ABCG4 ATP-binding cassette sub-family G member 4 in Homo sapiens

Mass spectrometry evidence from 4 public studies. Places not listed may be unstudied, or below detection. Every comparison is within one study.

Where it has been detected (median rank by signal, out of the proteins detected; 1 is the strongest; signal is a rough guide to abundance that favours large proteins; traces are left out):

- sperm: #2400 of 6800 (2 studies, 2400 to 2500)
- iPSC-derived dopaminergic neurons: #4600 of 8800 (1 study)

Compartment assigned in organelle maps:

- plasma membrane: iNeurons